Title: Isocitrate dehydrogenase (APZ42_028346), Daphnia magna

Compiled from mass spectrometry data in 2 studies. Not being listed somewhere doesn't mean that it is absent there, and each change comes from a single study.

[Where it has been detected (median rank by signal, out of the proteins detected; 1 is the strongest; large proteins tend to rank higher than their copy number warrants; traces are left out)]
• whole body; no. 680 of 4400 (1 study)
• gut; no. 900 of 5000 (1 study)
• whole organism; no. 1100 of 2300 (1 study)